== Metabolite changes in human BT-474 breast cancer cells after 50 nM GSK2194069 ==

BT-474 human breast cancer cells were treated for 24 h with 50 nM GSK2194069 or with DMSO vehicle, and their intracellular metabolites were measured by negative-mode HILIC mass spectrometry. GSK2194069 inhibits fatty acid synthase (FASN), the enzyme that makes palmitate from acetyl-CoA and malonyl-CoA.

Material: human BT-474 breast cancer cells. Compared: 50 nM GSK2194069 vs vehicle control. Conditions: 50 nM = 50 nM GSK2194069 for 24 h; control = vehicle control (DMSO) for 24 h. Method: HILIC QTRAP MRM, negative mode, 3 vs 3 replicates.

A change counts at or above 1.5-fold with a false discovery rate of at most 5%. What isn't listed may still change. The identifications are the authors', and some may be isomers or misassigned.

Of 52 compounds compared, 1 was higher and 1 lower in “50 nM” than in “control”.

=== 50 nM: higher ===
name	factor	same direction in
Succinyl-CoA	1.7-fold	3/3

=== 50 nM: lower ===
compound	factor	same direction in
Butyryl-CoA	2-fold	3/3

At this low dose succinyl-CoA rises and butyryl-CoA falls, and both changes are modest.